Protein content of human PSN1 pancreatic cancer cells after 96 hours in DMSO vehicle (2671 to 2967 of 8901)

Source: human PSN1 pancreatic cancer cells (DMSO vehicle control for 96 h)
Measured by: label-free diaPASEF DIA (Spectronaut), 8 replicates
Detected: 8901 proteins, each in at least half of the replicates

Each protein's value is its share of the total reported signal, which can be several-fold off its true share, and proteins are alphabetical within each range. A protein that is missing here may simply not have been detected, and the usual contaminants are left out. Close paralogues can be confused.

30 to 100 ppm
ABHD12 Lysophosphatidylserine lipase ABHD12 [Q8N2K0]
ABI2 Abl interactor 2 [Q9NYB9]
ACAT2 Acetyl-CoA acetyltransferase, cytosolic [Q9BWD1]
ACOT13 Acyl-coenzyme A thioesterase 13 [Q9NPJ3]
ACSF2 Medium-chain acyl-CoA ligase ACSF2, mitochondrial [Q96CM8]
ACTA2 Actin, aortic smooth muscle [P62736]
ADPRS ADP-ribosylhydrolase ARH3 [Q9NX46]
AGFG1 Arf-GAP domain and FG repeat-containing protein 1 [P52594]
ALDH6A1 Methylmalonate-semialdehyde/malonate-semialdehyde dehydrogenase [acylating], mitochondrial [Q02252]
ALG1 Chitobiosyldiphosphodolichol beta-mannosyltransferase [Q9BT22]
ALG5 Dolichyl-phosphate beta-glucosyltransferase [Q9Y673]
ANAPC1 Anaphase-promoting complex subunit 1 [Q9H1A4]
ANAPC7 Anaphase-promoting complex subunit 7 [Q9UJX3]
APP Amyloid-beta precursor protein [P05067]
ARAF Serine/threonine-protein kinase A-Raf [P10398]
ARFGAP2 ADP ribosylation factor GTPase activating protein 2 [E9PN48]
ARHGAP44 Rho GTPase-activating protein 44 [Q17R89]
ARMC8 Armadillo repeat-containing protein 8 [Q8IUR7]
ATG7 Ubiquitin-like modifier-activating enzyme ATG7 [O95352]
ATP6V1H V-type proton ATPase subunit H [Q9UI12]
B3GAT3 Galactosylgalactosylxylosylprotein 3-beta-glucuronosyltransferase 3 [O94766]
BAIAP2 BAR/IMD domain-containing adapter protein 2 [Q9UQB8]
BCKDHB 2-oxoisovalerate dehydrogenase subunit beta, mitochondrial [P21953]
BPTF Bromodomain PHD finger transcription factor [J3QQK4]
BUD13 BUD13 homolog [Q9BRD0]
BUD31 Protein BUD31 homolog [P41223]
C8orf82 UPF0598 protein C8orf82 [Q6P1X6]
CAMK2D Calcium/calmodulin-dependent protein kinase type II subunit delta [Q13557]
CASP4 Caspase-4 [P49662]
CC2D1A Coiled-coil and C2 domain-containing protein 1A [Q6P1N0]
CCDC22 Coiled-coil domain-containing protein 22 [O60826]
CDC27 Cell division cycle protein 27 homolog [P30260]
CDC34 Ubiquitin-conjugating enzyme E2 R1 [P49427]
CDK9 Cyclin-dependent kinase 9 [P50750]
CELF1 CUG triplet repeat, RNA binding protein 1, isoform CRA_c [G5EA30]
CENPB Major centromere autoantigen B [P07199]
CEP170 Centrosomal protein of 170 kDa [Q5SW79]
CHID1 Chitinase domain-containing protein 1 [Q9BWS9]
CHUK Inhibitor of nuclear factor kappa-B kinase subunit alpha [O15111]
CIRBP Cold-inducible RNA-binding protein [Q14011]
CLCC1 Chloride channel CLIC-like protein 1 [Q96S66]
CLCN7 H(+)/Cl(-) exchange transporter 7 [P51798]
CLIP1 CAP-Gly domain-containing linker protein 1 [P30622]
CNN3 Calponin-3 [Q15417]
COASY Bifunctional coenzyme A synthase [Q13057]
COX20 Cytochrome c oxidase assembly protein COX20, mitochondrial [Q5RI15]
COX7A2L Cytochrome c oxidase subunit 7A2-like, mitochondrial [O14548]
CPVL Probable serine carboxypeptidase CPVL [Q9H3G5]
CTNNB1 Catenin beta-1 [P35222]
CTSL Procathepsin L [P07711]
CUL2 Cullin-2 [Q13617]
CUL4A Cullin-4A [Q13619]
CWC22 Pre-mRNA-splicing factor CWC22 homolog [Q9HCG8]
CXorf38 Uncharacterized protein CXorf38 [Q8TB03]
CYBRD1 Plasma membrane ascorbate-dependent reductase CYBRD1 [Q53TN4]
DAP Death-associated protein 1 [P51397]
DCAF7 DDB1- and CUL4-associated factor 7 [P61962]
DCUN1D1 DCN1-like protein 1 [Q96GG9]
DDX20 Probable ATP-dependent RNA helicase DDX20 [Q9UHI6]
DDX28 Probable ATP-dependent RNA helicase DDX28 [Q9NUL7]
DERA Deoxyribose-phosphate aldolase [Q9Y315]
DHX37 Probable ATP-dependent RNA helicase DHX37 [Q8IY37]
DMAP1 DNA methyltransferase 1-associated protein 1 [Q9NPF5]
DNAH8 Dynein axonemal heavy chain 8 [Q96JB1]
DNAJC17 DnaJ homolog subfamily C member 17 [Q9NVM6]
DNAJC24 DnaJ heat shock protein family (Hsp40) member C24 [E9PRW3]
DOCK1 Dedicator of cytokinesis 1 [A0A096LNH6]
DRAP1 Dr1-associated corepressor [Q14919]
DST Dystonin [A0A7P0T890]
DYNLT3 Dynein light chain Tctex-type 3 [P51808]
EIF4E2 Eukaryotic translation initiation factor 4E type 2 [O60573]
EIPR1 EARP and GARP complex-interacting protein 1 [Q53HC9]
ELP2 Elongator complex protein 2 [Q6IA86]
EML2 Echinoderm microtubule-associated protein-like 2 [O95834]
ENPP7 Ectonucleotide pyrophosphatase/phosphodiesterase family member 7 [Q6UWV6]
EPS15L1 Epidermal growth factor receptor substrate 15-like 1 [Q9UBC2]
ERG28 Ergosterol biosynthetic protein 28 homolog [Q9UKR5]
ERP44 Endoplasmic reticulum resident protein 44 [Q9BS26]
ETFDH Electron transfer flavoprotein-ubiquinone oxidoreductase, mitochondrial [Q16134]
EVPL Envoplakin [Q92817]
EXD2 Exonuclease 3'-5' domain-containing protein 2 [Q9NVH0]
EXOC2 Exocyst complex component 2 [Q96KP1]
EXOC3 Exocyst complex component 3 [O60645]
EXOC6 Exocyst complex component 6 [Q8TAG9]
EXOC7 Exocyst complex component 7 [Q9UPT5]
EXOSC7 Exosome complex component RRP42 [Q15024]
FAHD2A Oxaloacetate tautomerase FAHD2A, mitochondrial [Q96GK7]
FAM3C Protein FAM3C [Q92520]
FBXO7 F-box only protein 7 [Q9Y3I1]
FECH Ferrochelatase, mitochondrial [P22830]
FKBP5 Peptidyl-prolyl cis-trans isomerase FKBP5 [Q13451]
FXR2 FMR1 autosomal homolog 2 [A0A994J7P9]
GAK Cyclin-G-associated kinase [O14976]
GALM Galactose mutarotase [Q96C23]
GBP3 Guanylate-binding protein 3 [Q9H0R5]
GGH Gamma-glutamyl hydrolase [Q92820]
GK Glycerol kinase [P32189]
GLRX5 Glutaredoxin-related protein 5, mitochondrial [Q86SX6]
GLYR1 Cytokine-like nuclear factor N-PAC [Q49A26]
GMPR2 GMP reductase 2 [Q9P2T1]
GNA13 Guanine nucleotide-binding protein subunit alpha-13 [Q14344]
GNL3L Guanine nucleotide-binding protein-like 3-like protein [Q9NVN8]
GOLGA3 Golgin subfamily A member 3 [Q08378]
GOPC Golgi-associated PDZ and coiled-coil motif-containing protein [Q9HD26]
GPAT3 Glycerol-3-phosphate acyltransferase 3 [Q53EU6]
GRK2 Beta-adrenergic receptor kinase 1 [P25098]
GSDMD Gasdermin-D [P57764]
GTF3C3 General transcription factor 3C polypeptide 3 [Q9Y5Q9]
H3-3A Histone H3.3 [P84243]
H6PD GDH/6PGL endoplasmic bifunctional protein [O95479]
HDHD5 Haloacid dehalogenase-like hydrolase domain-containing 5 [Q9BXW7]
HEBP2 Heme-binding protein 2 [Q9Y5Z4]
HELZ2 3'-5' exoribonuclease HELZ2 [Q9BYK8]
HEXIM1 Protein HEXIM1 [O94992]
HGS Hepatocyte growth factor-regulated tyrosine kinase substrate [O14964]
HMGN1 Non-histone chromosomal protein HMG-14 [P05114]
HSD17B7 3-keto-steroid reductase/17-beta-hydroxysteroid dehydrogenase 7 [P56937]
IFT25 Intraflagellar transport protein 25 homolog [Q9Y547]
IGBP1 Immunoglobulin-binding protein 1 [P78318]
IL18 Interleukin-18 [Q14116]
INPPL1 Phosphatidylinositol 3,4,5-trisphosphate 5-phosphatase 2 [O15357]
INTS7 Integrator complex subunit 7 [Q9NVH2]
ITGB3 Integrin beta-3 [P05106]
LACTB Serine beta-lactamase-like protein LACTB, mitochondrial [P83111]
LARS2 Leucine--tRNA ligase, mitochondrial [Q15031]
LEMD3 Inner nuclear membrane protein Man1 [Q9Y2U8]
LEO1 RNA polymerase-associated protein LEO1 [Q8WVC0]
LIMS1 LIM and senescent cell antigen-like-containing domain protein 1 [P48059]
LNPK Endoplasmic reticulum junction formation protein lunapark [Q9C0E8]
LSM8 U6 snRNA-associated Sm-like protein LSm8 [O95777]
LSR Lipolysis-stimulated lipoprotein receptor [Q86X29]
MAGED2 Melanoma-associated antigen D2 [Q9UNF1]
MAGT1 Dolichyl-diphosphooligosaccharide--protein glycosyltransferase subunit MAGT1 [Q9H0U3]
MAN2A1 Alpha-mannosidase 2 [Q16706]
MANF Mesencephalic astrocyte-derived neurotrophic factor [P55145]
MAP7D1 MAP7 domain-containing protein 1 [Q3KQU3]
MAPK3 Mitogen-activated protein kinase 3 [P27361]
MARS2 Methionine--tRNA ligase, mitochondrial [Q96GW9]
ME2 NAD-dependent malic enzyme, mitochondrial [P23368]
MED24 Mediator of RNA polymerase II transcription subunit 24 [F5GY88]
MEMO1 Protein MEMO1 [Q9Y316]
METTL13 eEF1A lysine and N-terminal methyltransferase [Q8N6R0]
METTL3 N(6)-adenosine-methyltransferase catalytic subunit METTL3 [Q86U44]
MFAP1 Microfibrillar-associated protein 1 [P55081]
MICOS10 MICOS complex subunit MIC10 [Q5TGZ0]
MINPP1 Multiple inositol polyphosphate phosphatase 1 [Q9UNW1]
MON2 Protein MON2 homolog [Q7Z3U7]
MRI1 Methylthioribose-1-phosphate isomerase [Q9BV20]
MRPL18 Large ribosomal subunit protein uL18m [Q9H0U6]
MRPL43 Large ribosomal subunit protein mL43 [Q8N983]
MRPL46 Large ribosomal subunit protein mL46 [Q9H2W6]
MRPL50 Large ribosomal subunit protein mL50 [Q8N5N7]
MRPS18B Small ribosomal subunit protein mS40 [Q9Y676]
MRPS2 Small ribosomal subunit protein uS2m [Q9Y399]
MRPS31 Small ribosomal subunit protein mS31 [Q92665]
MRPS6 Small ribosomal subunit protein bS6m [P82932]
MVB12A Multivesicular body subunit 12A [Q96EY5]
MYCBP c-Myc-binding protein [Q99417]
MYH10 Myosin-10 [P35580]
MYO6 Unconventional myosin-VI [A0A0A0MRM8]
NADSYN1 Glutamine-dependent NAD(+) synthetase [Q6IA69]
NBAS NBAS subunit of NRZ tethering complex [A2RRP1]
NCAPH Condensin complex subunit 2 [Q15003]
NDC1 Nucleoporin NDC1 [Q9BTX1]
NDUFA2 NADH dehydrogenase [ubiquinone] 1 alpha subcomplex subunit 2 [O43678]
NDUFA3 NADH dehydrogenase [ubiquinone] 1 alpha subcomplex subunit 3 [O95167]
NDUFA7 NADH dehydrogenase [ubiquinone] 1 alpha subcomplex subunit 7 [O95182]
NDUFB8 NADH dehydrogenase [ubiquinone] 1 beta subcomplex subunit 8, mitochondrial [O95169]
NEDD4 E3 ubiquitin-protein ligase NEDD4 [P46934]
NEDD8-MDP1 NEDD8-MDP1 readthrough [E9PL57]
NELFA Negative elongation factor A [Q9H3P2]
NFKB1 Nuclear factor NF-kappa-B p105 subunit [P19838]
NFYB Nuclear transcription factor Y subunit beta [P25208]
NIPSNAP3A Protein NipSnap homolog 3A [Q9UFN0]
NSUN4 5-cytosine rRNA methyltransferase NSUN4 [Q96CB9]
NT5DC3 5'-nucleotidase domain-containing protein 3 [Q86UY8]
NUFIP2 FMR1-interacting protein NUFIP2 [Q7Z417]
ODR4 Protein odr-4 homolog [Q5SWX8]
OGT UDP-N-acetylglucosamine--peptide N-acetylglucosaminyltransferase 110 kDa subunit [O15294]
OPLAH 5-oxoprolinase [O14841]
ORC3 Origin recognition complex subunit 3 [Q9UBD5]
OSBPL9 Oxysterol-binding protein-related protein 9 [Q96SU4]
OXA1L Mitochondrial inner membrane protein OXA1L [Q15070]
PAK4 Serine/threonine-protein kinase PAK 4 [O96013]
PAXX Protein PAXX [Q9BUH6]
PBRM1 Protein polybromo-1 [Q86U86]
PDCD10 Programmed cell death protein 10 [Q9BUL8]
PDF Peptide deformylase, mitochondrial [Q9HBH1]
PDIA5 Protein disulfide-isomerase A5 [Q14554]
PELO Protein pelota homolog [Q9BRX2]
PHF6 PHD finger protein 6 [Q8IWS0]
PIK3R4 Phosphoinositide 3-kinase regulatory subunit 4 [Q99570]
PLEK2 Pleckstrin-2 [Q9NYT0]
PLEKHG3 Pleckstrin homology domain-containing family G member 3 [A1L390]
PLXNA1 Plexin-A1 [Q9UIW2]
PNPLA4 Patatin-like phospholipase domain-containing protein 4 [P41247]
PPFIA1 Liprin-alpha-1 [Q13136]
PPIG Peptidyl-prolyl cis-trans isomerase G [Q13427]
PPOX Protoporphyrinogen oxidase [P50336]
PPP1R10 Serine/threonine-protein phosphatase 1 regulatory subunit 10 [Q96QC0]
PPP1R14B Protein phosphatase 1 regulatory subunit 14B [Q96C90]
PPP1R18 Phostensin [Q6NYC8]
PPP2CB Serine/threonine-protein phosphatase 2A catalytic subunit beta isoform [P62714]
PPP2R1B Serine/threonine-protein phosphatase 2A 65 kDa regulatory subunit A beta isoform [P30154]
PPP4R1 Serine/threonine-protein phosphatase 4 regulatory subunit 1 [Q8TF05]
PPP4R3A Serine/threonine-protein phosphatase 4 regulatory subunit 3A [Q6IN85]
PPP6R1 Serine/threonine-protein phosphatase 6 regulatory subunit 1 [Q9UPN7]
PRKRA Interferon-inducible double-stranded RNA-dependent protein kinase activator A [O75569]
PRRC2A Protein PRRC2A [P48634]
PRSS21 Testisin [Q9Y6M0]
PUM1 Pumilio RNA binding family member 1 [Q5T1Z8]
PURB Transcriptional regulator protein Pur-beta [Q96QR8]
QPCTL Glutaminyl-peptide cyclotransferase-like protein [Q9NXS2]
RAB18 Ras-related protein Rab-18 [Q9NP72]
RAB9A Ras-related protein Rab-9A [P51151]
RAC3 Ras-related C3 botulinum toxin substrate 3 [P60763]
RAF1 RAF proto-oncogene serine/threonine-protein kinase [P04049]
RALA Ras-related protein Ral-A [P11233]
RBBP6 E3 ubiquitin-protein ligase RBBP6 [Q7Z6E9]
RBFOX2 RNA binding protein fox-1 homolog 2 [O43251]
RBM42 RNA-binding protein 42 [Q9BTD8]
RDH14 Retinol dehydrogenase 14 [Q9HBH5]
RIMOC1 RAB7A-interacting MON1-CCZ1 complex subunit 1 [A6NDU8]
RNASEH2C Ribonuclease H2 subunit C [Q8TDP1]
RPA3 Replication protein A 14 kDa subunit [P35244]
RPTOR Regulatory-associated protein of mTOR [Q8N122]
RRAS Ras-related protein R-Ras [P10301]
RSU1 Ras suppressor protein 1 [Q15404]
SCAMP1 Secretory carrier-associated membrane protein 1 [O15126]
SCAMP4 Secretory carrier-associated membrane protein 4 [Q969E2]
SCFD2 Sec1 family domain-containing protein 2 [Q8WU76]
SCLY Selenocysteine lyase [Q96I15]
SDAD1 Protein SDA1 homolog [Q9NVU7]
SENP3 Sentrin-specific protease 3 [Q9H4L4]
SF3B4 Splicing factor 3B subunit 4 [Q15427]
SLC12A6 Solute carrier family 12 member 6 [Q9UHW9]
SLC2A1 Solute carrier family 2, facilitated glucose transporter member 1 [P11166]
SMAP2 Stromal membrane-associated protein 2 [Q8WU79]
SMARCD2 SWI/SNF-related matrix-associated actin-dependent regulator of chromatin subfamily D member 2 [Q92925]
SMC5 Structural maintenance of chromosomes protein 5 [Q8IY18]
SMIM26 Small integral membrane protein 26 [A0A096LP01]
SMNDC1 Survival of motor neuron-related-splicing factor 30 [O75940]
SPRED2 Sprouty-related, EVH1 domain-containing protein 2 [Q7Z698]
SRC Proto-oncogene tyrosine-protein kinase Src [P12931]
SRFBP1 Serum response factor-binding protein 1 [Q8NEF9]
STAM Signal transducing adapter molecule 1 [Q92783]
STAMBPL1 AMSH-like protease [Q96FJ0]
STEAP3 Metalloreductase STEAP3 [Q658P3]
STK25 Serine/threonine-protein kinase 25 [O00506]
STK3 Serine/threonine-protein kinase 3 [Q13188]
STK38L Serine/threonine-protein kinase 38-like [Q9Y2H1]
SUMO1 Small ubiquitin-related modifier 1 [P63165]
SUN1 SUN domain-containing protein 1 [O94901]
SYAP1 Synapse-associated protein 1 [Q96A49]
SYNJ2BP-COX16 Cytochrome c oxidase assembly protein COX16 homolog, mitochondrial [A0A087WYV9]
TAP2 Antigen peptide transporter 2 [Q03519]
TBC1D5 TBC1 domain family member 5 [Q92609]
TENT4B Terminal nucleotidyltransferase 4B [Q8NDF8]
TFCP2 Alpha-globin transcription factor CP2 [Q12800]
TGFB1 Transforming growth factor beta-1 proprotein [P01137]
THUMPD3 tRNA (guanine(6)-N(2))-methyltransferase THUMP3 [Q9BV44]
THYN1 Thymocyte nuclear protein 1 [Q9P016]
TIMMDC1 Complex I assembly factor TIMMDC1, mitochondrial [Q9NPL8]
TLE1 Transducin-like enhancer protein 1 [Q04724]
TM9SF4 Transmembrane 9 superfamily member 4 [Q92544]
TMEM167A Protein kish-A [Q8TBQ9]
TMEM65 Transmembrane protein 65 [Q6PI78]
TMX2 Thioredoxin-related transmembrane protein 2 [Q9Y320]
TNPO2 Transportin-2 [O14787]
TOMM20 Mitochondrial import receptor subunit TOM20 homolog [Q15388]
TOR4A Torsin-4A [Q9NXH8]
TP53I3 Quinone oxidoreductase PIG3 [Q53FA7]
TPM2 Tropomyosin 2 [Q5TCU3]
TRIM32 E3 ubiquitin-protein ligase TRIM32 [Q13049]
TRIQK Triple QxxK/R motif-containing protein [Q629K1]
TSEN34 tRNA-splicing endonuclease subunit Sen34 [Q9BSV6]
TTC4 Tetratricopeptide repeat protein 4 [O95801]
TUBG1 Tubulin gamma-1 chain [P23258]
TXNIP Thioredoxin-interacting protein [Q9H3M7]
TXNRD2 Thioredoxin reductase 2, mitochondrial [Q9NNW7]
UBE2E1 Ubiquitin-conjugating enzyme E2 E1 [P51965]
UBR5 E3 ubiquitin-protein ligase UBR5 [O95071]
UBXN4 UBX domain-containing protein 4 [Q92575]
UNC119 Protein unc-119 homolog A [Q13432]
UQCC1 Ubiquinol-cytochrome c reductase complex assembly factor 1 [Q9NVA1]
UROD Uroporphyrinogen decarboxylase [P06132]
USP19 Ubiquitin carboxyl-terminal hydrolase 19 [O94966]
USP8 Ubiquitin carboxyl-terminal hydrolase 8 [P40818]
VAC14 Protein VAC14 homolog [Q08AM6]
VPS13C Intermembrane lipid transfer protein VPS13C [Q709C8]
VPS25 Vacuolar protein-sorting-associated protein 25 [Q9BRG1]
WASF2 Actin-binding protein WASF2 [Q9Y6W5]
WASHC4 WASH complex subunit 4 [Q2M389]
WFS1 Wolframin [O76024]
YRDC Threonylcarbamoyl-AMP synthase [Q86U90]
ZC3H18 Zinc finger CCCH-type containing 18 [E7ERS3]
ZCCHC10 Zinc finger CCHC domain-containing protein 10 [Q8TBK6]